== HVO_2225 AstE domain protein in Haloferax volcanii ==

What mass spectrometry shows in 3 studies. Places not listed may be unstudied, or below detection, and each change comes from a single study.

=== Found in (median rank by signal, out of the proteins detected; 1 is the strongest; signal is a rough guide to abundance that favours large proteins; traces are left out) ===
- cultured cells [#420 of 2100 (2 studies, 360 to 480)]

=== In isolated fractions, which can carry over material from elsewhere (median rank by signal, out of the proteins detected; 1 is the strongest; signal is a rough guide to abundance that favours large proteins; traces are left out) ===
- cultured cells, soluble fraction [#280 of 2200 (1 study)]
- cultured cells, membranes [#580 of 2200 (1 study)]